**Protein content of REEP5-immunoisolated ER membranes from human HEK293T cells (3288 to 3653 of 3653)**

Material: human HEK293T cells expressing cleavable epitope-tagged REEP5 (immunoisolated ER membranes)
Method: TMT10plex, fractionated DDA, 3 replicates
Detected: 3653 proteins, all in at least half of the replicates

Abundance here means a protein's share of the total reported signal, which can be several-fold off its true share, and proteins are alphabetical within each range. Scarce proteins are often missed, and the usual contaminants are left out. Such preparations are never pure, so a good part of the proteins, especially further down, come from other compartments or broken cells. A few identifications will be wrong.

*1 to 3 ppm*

| gene | accession | annotated in |
| --- | --- | --- |
| ABCB7 | O75027 | mitochondrion |
| ADAMTS17 | Q8TE56 | secreted and extracellular space |
| ALAD | P13716 | cytoplasm and cytosol |
| AMMECR1L | Q6DCA0 |  |
| APBA2 | Q99767 |  |
| ARHGEF26 | Q96DR7 | cell projection and ruffle |
| ARID3A | Q99856 | nucleus and cytoplasm |
| ARL3 | P36405 | Golgi and cytoplasm |
| ASB6 | Q9NWX5 | cytoplasm |
| AURKA | O14965 | cytoplasm and cytoskeleton |
| AVL9 | Q8NBF6 | recycling endosome and membrane |
| BCLAF3 | A2AJT9 | mitochondrion |
| BIN3 | Q9NQY0 | cytoplasm and cytoskeleton |
| BLOC1S4 | Q9NUP1 | cytoplasm |
| BRSK2 | Q8IWQ3 | cytoplasm and cytoskeleton |
| BTBD8 | Q5XKL5 | cell projection and axon |
| BTBD9 | Q96Q07 |  |
| C19orf47 | Q8N9M1 |  |
| CALCOCO1 | Q9P1Z2 | cytoplasm and nucleus |
| CAMK4 | Q16566 | cytoplasm and nucleus |
| CAMSAP3 | Q9P1Y5 | cytoplasm and cytoskeleton |
| CCDC71 | Q8IV32 |  |
| CCDC77 | Q9BR77 |  |
| CCNE2 | O96020 | nucleus |
| CCNYL1 | Q8N7R7 | cell membrane |
| CEP41 | Q9BYV8 | cytoplasm and cytoskeleton |
| CHMP1B | Q7LBR1 | cytoplasm and cytosol |
| CHMP3 | Q9Y3E7 | cytoplasm and cytosol |
| CHMP4A | Q9BY43 | cytoplasmic vesicle membrane and late endosome membrane |
| CIAO1 | O76071 | cytoplasm |
| CIC | Q96RK0 | nucleus |
| CLN5 | O75503 | lysosome and membrane |
| CLUAP1 | Q96AJ1 | cell projection and cilium |
| CMTM4 | Q8IZR5 | membrane |
| CNOT6 | Q9ULM6 | cytoplasm and nucleus |
| CNTRL | Q7Z7A1 | cytoplasm and cytoskeleton |
| CNTROB | Q8N137 | cytoplasm and cytoskeleton |
| CRLF3 | Q8IUI8 | cytoplasm |
| CROT | Q9UKG9 | peroxisome |
| CRYGD | P07320 |  |
| CSPG4 | Q6UVK1 | cell membrane and apical cell membrane |
| CSPG5 | O95196 | cell membrane and synaptic cell membrane |
| CTDSPL | O15194 | nucleus |
| CYLD | Q9NQC7 | cytoplasm and perinuclear region |
| DACH1 | Q9UI36 | nucleus |
| DBF4 | Q9UBU7 | nucleus |
| DCAF10 | Q5QP82 |  |
| DCAF11 | Q8TEB1 |  |
| DDHD2 | O94830 | cytoplasm and cytosol |
| DENND5B | Q6ZUT9 | membrane |
| DENND6A | Q8IWF6 | recycling endosome and cytoplasm |
| DEPDC1 | Q5TB30 | nucleus |
| DET1 | Q7L5Y6 | nucleus |
| DGCR2 | P98153 | membrane |
| DGKD | Q16760 | membrane and clathrin-coated pit |
| DGKZ | Q13574 | nucleus and cytoplasm |
| DIRAS1 | O95057 | cell membrane |
| DISC1 | Q9NRI5 | cytoplasm and cytoskeleton |
| DOCK5 | Q9H7D0 | cytoplasm and cell membrane |
| DROSHA | Q9NRR4 | nucleus and nucleolus |
| ECSIT | Q9BQ95 | cytoplasm and nucleus |
| EEPD1 | Q7L9B9 |  |
| ELF1 | P32519 | nucleus |
| EPHB2 | P29323 | cell membrane and cell projection |
| ERCC6L2 | Q5T890 | nucleus and cytoplasm |
| ERICH1 | Q86X53 |  |
| ESCO2 | Q56NI9 | nucleus and chromosome |
| ESRRA | P11474 | nucleus and cytoplasm |
| ETHE1 | O95571 | cytoplasm and nucleus |
| EXOC3 | O60645 | cytoplasm and perinuclear region |
| EZH2 | Q15910 | nucleus |
| FAM171A2 | A8MVW0 | membrane |
| FAM193B | Q96PV7 | cytoplasm and nucleus |
| FBXL12 | Q9NXK8 |  |
| FBXL18 | Q96ME1 |  |
| FHIP1B | Q8N612 |  |
| FLT1 | P17948 | cell membrane and endosome |
| FSTL1 | Q12841 | secreted |
| FUT4 | P22083 | Golgi |
| FYTTD1 | Q96QD9 | nucleus and nucleoplasm |
| GABPA | Q06546 | nucleus |
| GAREM1 | Q9H706 |  |
| GATC | O43716 | mitochondrion |
| GHITM | Q9H3K2 | mitochondrion |
| GIGYF1 | O75420 |  |
| GOLGA1 | Q92805 | Golgi and cytoplasmic vesicle |
| GPBP1 | Q86WP2 | nucleus and cytoplasm |
| GPBP1L1 | Q9HC44 | nucleus |
| GREB1 | Q4ZG55 | membrane |
| GREB1L | Q9C091 | membrane |
| GSTCD | Q8NEC7 | cytoplasm |
| GTPBP8 | Q8N3Z3 |  |
| HDDC2 | Q7Z4H3 |  |
| HECTD3 | Q5T447 | cytoplasm and perinuclear region |
| HECW2 | Q9P2P5 | cytoplasm and cytoskeleton |
| HOOK2 | Q96ED9 | cytoplasm and cytoskeleton |
| HPS5 | Q9UPZ3 | cytoplasm and cytosol |
| HTRA2 | O43464 | mitochondrion and endoplasmic reticulum |
| HUS1 | O60921 | nucleus and cytoplasm |
| IAH1 | Q2TAA2 |  |
| INO80D | Q53TQ3 | nucleus |
| INTS9 | Q9NV88 | nucleus and cytoplasm |
| IVNS1ABP | Q9Y6Y0 | cytoplasm and cytoskeleton |
| JAKMIP1 | Q96N16 | cytoplasm and cytoskeleton |
| JARID2 | Q92833 | nucleus |
| KAZN | Q674X7 | cytoplasm and cytoskeleton |
| KIAA0232 | Q92628 |  |
| KIAA0513 | O60268 | cytoplasm |
| KLHL15 | Q96M94 | nucleus |
| KLHL42 | Q9P2K6 | cytoplasm and cytoskeleton |
| L3MBTL3 | Q96JM7 | nucleus |
| LAMA3 | Q16787 | secreted and extracellular space |
| LIMCH1 | Q9UPQ0 | cytoplasm and cytoskeleton |
| LIN37 | Q96GY3 |  |
| LLGL2 | Q6P1M3 | cytoplasm |
| LPIN3 | Q9BQK8 | nucleus |
| LZTS3 | O60299 | synapse and postsynaptic density |
| MAP3K20 | Q9NYL2 | cytoplasm and nucleus |
| MAPK7 | Q13164 | cytoplasm and nucleus |
| MARF1 | Q9Y4F3 | peroxisome |
| MATK | P42679 | cytoplasm and membrane |
| MBD4 | O95243 | nucleus |
| MBIP | Q9NS73 | nucleus and cytoplasm |
| MCM8 | Q9UJA3 | nucleus and chromosome |
| MFHAS1 | Q9Y4C4 | cytoplasm |
| MICAL1 | Q8TDZ2 | cytoplasm and cytoskeleton |
| MMAB | Q96EY8 | mitochondrion |
| MRPL14 | Q6P1L8 | mitochondrion |
| MRPS30 | Q9NP92 | mitochondrion |
| MRS2 | Q9HD23 | mitochondrion |
| MYC | P01106 | nucleus and nucleoplasm |
| MYCBP | Q99417 | cytoplasm and nucleus |
| N4BP2 | Q86UW6 | cytoplasm |
| NDUFAF3 | Q9BU61 | nucleus and mitochondrion |
| NDUFB5 | O43674 | mitochondrion |
| NFIA | Q12857 | nucleus |
| NFX1 | Q12986 | nucleus |
| NHSL3 | Q9P206 |  |
| NTHL1 | P78549 | nucleus and mitochondrion |
| NUBP2 | Q9Y5Y2 | nucleus and cytoplasm |
| NUDT19 | A8MXV4 | peroxisome |
| NUSAP1 | Q9BXS6 | cytoplasm and nucleus |
| OSBP2 | Q969R2 | membrane and cytoplasmic vesicle |
| PALB2 | Q86YC2 | nucleus |
| PASK | Q96RG2 | cytoplasm and nucleus |
| PCGF5 | Q86SE9 | nucleus and nucleoplasm |
| PCIF1 | Q9H4Z3 | nucleus |
| PDAP1 | Q13442 |  |
| PDE5A | O76074 |  |
| PDZD11 | Q5EBL8 | secreted and cytoplasm |
| PELI1 | Q96FA3 | chromosome |
| PHLPP1 | O60346 | cytoplasm and membrane |
| PKN3 | Q6P5Z2 | nucleus and cytoplasm |
| PKP1 | Q13835 | cell junction and desmosome |
| PLBD2 | Q8NHP8 | lysosome |
| PLCH1 | Q4KWH8 | cytoplasm and membrane |
| PLEKHA3 | Q9HB20 | Golgi |
| PLXDC2 | Q6UX71 | membrane |
| PMM1 | Q92871 | cytoplasm |
| PNPLA8 | Q9NP80 | endoplasmic reticulum and mitochondrion |
| POC1A | Q8NBT0 | cytoplasm and cytoskeleton |
| POLK | Q9UBT6 | nucleus |
| PPP1R18 | Q6NYC8 | cytoplasm and cytoskeleton |
| PRKAB1 | Q9Y478 |  |
| PTEN | P60484 | cytoplasm and nucleus |
| PTPMT1 | Q8WUK0 | mitochondrion |
| PTPN12 | Q05209 | cytoplasm and cell junction |
| PTPN14 | Q15678 | cytoplasm and cytoskeleton |
| RAB11FIP4 | Q86YS3 | endosome and cytoplasm |
| RAP1GAP | P47736 | Golgi |
| RAP2A | P10114 | midbody and cell projection |
| RAP2C | Q9Y3L5 | cytoplasm and recycling endosome membrane |
| RASSF7 | Q02833 | cytoplasm and cytoskeleton |
| REL | Q04864 | nucleus |
| RFX5 | P48382 | nucleus |
| RICTOR | Q6R327 | cell membrane and endoplasmic reticulum |
| RILPL1 | Q5EBL4 | cytoplasm and cytosol |
| RMI1 | Q9H9A7 | nucleus |
| RNF167 | Q9H6Y7 | lysosome and endosome membrane |
| RPUSD4 | Q96CM3 | mitochondrion and nucleus |
| RREB1 | Q92766 | nucleus |
| RUSC1 | Q9BVN2 | cytoplasm and nucleus |
| RWDD2B | P57060 |  |
| SEMA3F | Q13275 | secreted |
| SENP5 | Q96HI0 | nucleus and nucleolus |
| SFI1 | A8K8P3 | cytoplasm and cytoskeleton |
| SGSM3 | Q96HU1 | cytoplasm |
| SH3D19 | Q5HYK7 | cytoplasm and nucleus |
| SH3GLB2 | Q9NR46 | cytoplasm |
| SHARPIN | Q9H0F6 | cytoplasm and cytosol |
| SHQ1 | Q6PI26 | cytoplasm and cytosol |
| SIK2 | Q9H0K1 | cytoplasm and endoplasmic reticulum |
| SLC24A1 | O60721 | cell membrane |
| SLC6A9 | P48067 | cell membrane |
| SMARCD3 | Q6STE5 | nucleus |
| SPG7 | Q9UQ90 | mitochondrion |
| SPRYD3 | Q8NCJ5 |  |
| SRP19 | P09132 | cytoplasm and nucleus |
| STK38 | Q15208 | nucleus and cytoplasm |
| SUMF1 | Q8NBK3 | endoplasmic reticulum |
| SZT2 | Q5T011 | lysosome and peroxisome |
| TAB2 | Q9NYJ8 | membrane and endosome membrane |
| TADA2B | Q86TJ2 | nucleus |
| TAF10 | Q12962 | nucleus |
| TANK | Q92844 | cytoplasm |
| TBC1D22A | Q8WUA7 |  |
| TCEAL4 | Q96EI5 | nucleus |
| TET2 | Q6N021 | nucleus and chromosome |
| TMEM160 | Q9NX00 | mitochondrion |
| TMEM51 | Q9NW97 | membrane |
| TNFRSF21 | O75509 | cell membrane |
| TOB2 | Q14106 | cytoplasm |
| TPD52 | P55327 |  |
| TRAPPC4 | Q9Y296 | postsynaptic cell membrane and Golgi |
| TRIM24 | O15164 | nucleus and cytoplasm |
| TST | Q16762 | mitochondrion |
| TUBD1 | Q9UJT1 | nucleus and cytoplasm |
| UNC5B | Q8IZJ1 | cell membrane and membrane raft |
| VPS41 | P49754 | endosome membrane and late endosome membrane |
| WDR25 | Q64LD2 |  |
| WDR47 | O94967 | cytoplasm and cytoskeleton |
| WRN | Q14191 | nucleus and nucleolus |
| XPA | P23025 | nucleus |
| YJU2B | P13994 | nucleus |
| ZBTB2 | Q8N680 | nucleus |
| ZCCHC12 | Q6PEW1 |  |
| ZKSCAN1 | P17029 | nucleus |
| ZNF12 | P17014 | nucleus |
| ZNF131 | P52739 | nucleus |
| ZNF292 | O60281 | nucleus |
| ZNF518A | Q6AHZ1 | nucleus |
| ZNF521 | Q96K83 | nucleus |
| ZNF574 | Q6ZN55 | nucleus |
| ZNF620 | Q6ZNG0 | nucleus |
| ZNF652 | Q9Y2D9 | nucleus |
| ZNF658 | Q5TYW1 | nucleus |
| ZNF70 | Q9UC06 | nucleus |
| ZNF771 | Q7L3S4 | nucleus |
| ZNF773 | Q6PK81 | nucleus |
| ZNF865 | P0CJ78 | nucleus |
| ZRANB3 | Q5FWF4 | nucleus and chromosome |
| ZSCAN21 | Q9Y5A6 | nucleus |

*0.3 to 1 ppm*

| gene | accession | annotated in |
| --- | --- | --- |
| ADIPOR1 | Q96A54 | cell membrane |
| AMOTL2 | Q9Y2J4 | recycling endosome and cytoplasm |
| APPBP2 | Q92624 | nucleus and cytoplasm |
| ATPAF1 | Q5TC12 | mitochondrion |
| BAG3 | O95817 | nucleus and cytoplasm |
| BID | P55957 | cytoplasm and mitochondrion |
| BTBD10 | Q9BSF8 | nucleus and cytoplasm |
| C17orf75 | Q9HAS0 | Golgi and cytoplasmic vesicle |
| C1orf52 | Q8N6N3 |  |
| CAMK2B | Q13554 | cytoplasm and cytoskeleton |
| CCNK | O75909 | nucleus |
| CCSER1 | Q9C0I3 |  |
| CDC42EP4 | Q9H3Q1 | endomembrane system and cytoplasm |
| CDR2L | Q86X02 |  |
| COG8 | Q96MW5 | Golgi |
| COMMD3 | Q9UBI1 | cytoplasm and nucleus |
| COMMD9 | Q9P000 | nucleus and cytoplasmic vesicle |
| CUL9 | Q8IWT3 | cytoplasm |
| DEPDC5 | O75140 | lysosome and cytoplasm |
| DIAPH2 | O60879 | cytoplasm and cytosol |
| DIP2C | Q9Y2E4 |  |
| DLGAP4 | Q9Y2H0 | membrane |
| DUSP12 | Q9UNI6 | nucleus and cytoplasm |
| E4F1 | Q66K89 | nucleus and nucleoplasm |
| ELK1 | P19419 | nucleus |
| ERCC2 | P18074 | nucleus and cytoplasm |
| ERF | P50548 | nucleus |
| ERICH5 | Q6P6B1 |  |
| ETAA1 | Q9NY74 | nucleus |
| FAM13B | Q9NYF5 |  |
| FAM219B | Q5XKK7 |  |
| FMN2 | Q9NZ56 | cytoplasm and cytoskeleton |
| FMNL3 | Q8IVF7 | cytoplasm and cell membrane |
| FUT11 | Q495W5 | endoplasmic reticulum |
| GADD45GIP1 | Q8TAE8 | mitochondrion and nucleus |
| GARRE1 | O15063 | cytoplasm and p-body |
| GAS8 | O95995 | cytoplasm and cytoskeleton |
| GID4 | Q8IVV7 |  |
| GORAB | Q5T7V8 | cytoplasm and Golgi |
| GPRC5B | Q9NZH0 | cell membrane and cytoplasmic vesicle membrane |
| GRIP1 | Q9Y3R0 | cytoplasmic vesicle and perikaryon |
| HASPIN | Q8TF76 | nucleus and chromosome |
| HDAC7 | Q8WUI4 | nucleus and cytoplasm |
| HSPG2 | P98160 | secreted and extracellular space |
| LMCD1 | Q9NZU5 | cytoplasm and nucleus |
| LRCH2 | Q5VUJ6 |  |
| LRRC8D | Q7L1W4 | cell membrane and endoplasmic reticulum |
| LZTS1 | Q9Y250 | cytoplasm and cell membrane |
| MAP3K15 | Q6ZN16 |  |
| MCU | Q8NE86 | mitochondrion |
| MEGF10 | Q96KG7 | cell membrane and cell projection |
| MFSD4B | Q5TF39 | apical cell membrane |
| MLLT1 | Q03111 | nucleus |
| MOCOS | Q96EN8 |  |
| MON1A | Q86VX9 |  |
| MRPL55 | Q7Z7F7 | mitochondrion |
| MRPS11 | P82912 | mitochondrion |
| MRPS14 | O60783 | mitochondrion |
| MSANTD4 | Q8NCY6 |  |
| MTARC2 | Q969Z3 | mitochondrion and peroxisome |
| MTMR4 | Q9NYA4 | early endosome membrane and recycling endosome membrane |
| MTNAP1 | Q9BSJ5 | mitochondrion |
| MTO1 | Q9Y2Z2 | mitochondrion |
| MTUS1 | Q9ULD2 | mitochondrion and Golgi |
| MTX3 | Q5HYI7 | mitochondrion |
| MUS81 | Q96NY9 | nucleus and nucleolus |
| MYO10 | Q9HD67 | cytoplasm and cytosol |
| NBEAL2 | Q6ZNJ1 | endoplasmic reticulum |
| NR2F6 | P10588 | nucleus |
| OGFR | Q9NZT2 | cytoplasm and nucleus |
| PBX2 | P40425 | nucleus |
| PCCB | P05166 | mitochondrion |
| PDPK1 | O15530 | cytoplasm and nucleus |
| PER1 | O15534 | nucleus and cytoplasm |
| PFDN5 | Q99471 | nucleus and cytoplasm |
| PLEKHA1 | Q9HB21 | cytoplasm and cell membrane |
| PODXL2 | Q9NZ53 | membrane |
| PPP1R12B | O60237 | cytoplasm and cytoskeleton |
| RAI1 | Q7Z5J4 | cytoplasm and nucleus |
| RASAL2 | Q9UJF2 |  |
| RASSF8 | Q8NHQ8 |  |
| RBBP9 | O75884 |  |
| RBL2 | Q08999 | nucleus |
| RBP1 | P09455 | cytoplasm and lipid droplet |
| RERE | Q9P2R6 | nucleus |
| RP9 | Q8TA86 | nucleus |
| RSPRY1 | Q96DX4 | secreted |
| SLX4 | Q8IY92 | nucleus |
| SPATA2L | Q8IUW3 |  |
| SPIN1 | Q9Y657 | nucleus and nucleolus |
| STK32C | Q86UX6 |  |
| SUFU | Q9UMX1 | cytoplasm and nucleus |
| TARDBP | Q13148 | nucleus and cytoplasm |
| THAP4 | Q8WY91 | cytoplasm and nucleus |
| TMEM163 | Q8TC26 | cytoplasmic vesicle and secretory vesicle |
| TMEM79 | Q9BSE2 | lysosome and Golgi |
| TOX4 | O94842 | nucleus and chromosome |
| TP73 | O15350 | nucleus and cytoplasm |
| TPRN | Q4KMQ1 | cell projection and stereocilium |
| TRAF4 | Q9BUZ4 | cytoplasm and nucleus |
| TRAF6 | Q9Y4K3 | cytoplasm and cell cortex |
| TRIM37 | O94972 | chromosome and cytoplasm |
| TROAP | Q12815 | cytoplasm |
| TRUB2 | O95900 | mitochondrion |
| TSPAN7 | P41732 | membrane |
| TTC21B | Q7Z4L5 | cytoplasm and cytoskeleton |
| TUFT1 | Q9NNX1 | secreted |
| UNC119 | Q13432 | cytoplasm and cytoskeleton |
| UNG | P13051 | mitochondrion and nucleus |
| WDR76 | Q9H967 |  |
| WRNIP1 | Q96S55 | nucleus and cytoplasm |
| XBP1 | P17861 | endoplasmic reticulum and nucleus |
| ZBTB24 | O43167 | nucleus |
| ZFTRAF1 | P0DTL6 | cytoplasm and perinuclear region |
| ZIC2 | O95409 | nucleus and cytoplasm |
| ZMAT5 | Q9UDW3 | nucleus |
| ZNF280C | Q8ND82 | nucleus |
| ZNF503 | Q96F45 | nucleus |

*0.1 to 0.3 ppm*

| gene | accession | annotated in |
| --- | --- | --- |
| BAHCC1 | Q9P281 |  |
| HAX1 | O00165 | mitochondrion and endoplasmic reticulum |
| PBX1 | P40424 | nucleus |
| SNAPC4 | Q5SXM2 | nucleus |
| TNRC6A | Q8NDV7 | cytoplasm and p-body |
| ZNF384 | Q8TF68 | nucleus |